# MCM5 – DNA helicase in Cavia porcellus

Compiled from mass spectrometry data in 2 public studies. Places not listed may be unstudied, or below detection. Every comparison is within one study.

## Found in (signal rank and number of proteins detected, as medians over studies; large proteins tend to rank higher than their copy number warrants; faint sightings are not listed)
- choroid	#3000 of 6700 (1 study)
- sclera	#3700 of 6100 (1 study)

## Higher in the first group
- left ventricle free wall of guinea pig hearts | aortic constriction plus isoproterenol heart failure vs sham control | 1.7× (n=4)